Gallus gallus TMEM209, Transmembrane protein 209

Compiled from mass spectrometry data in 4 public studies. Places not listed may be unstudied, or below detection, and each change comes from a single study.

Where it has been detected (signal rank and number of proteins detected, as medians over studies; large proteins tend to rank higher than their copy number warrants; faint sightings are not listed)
  chondrogenic micromass culture [no. 2400 of 5900 (1 study)]
  DT40 cells [no. 2500 of 5100 (2 studies, 2000 to 3000)]
  bursa of Fabricius (Gallus gallus with Reticuloendotheliosis virus) [no. 3000 of 5600 (1 study)]

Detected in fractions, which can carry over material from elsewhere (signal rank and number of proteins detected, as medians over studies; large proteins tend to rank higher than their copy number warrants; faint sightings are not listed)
  DT40 cells, chromatin [no. 1300 of 4200 (1 study)]

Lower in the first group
  day 6 vs day 1 of chondrogenic culture [chondrogenic micromass cultures from chicken embryonic limb bud chondroprogenitor cells]: 3.3-fold (n=3)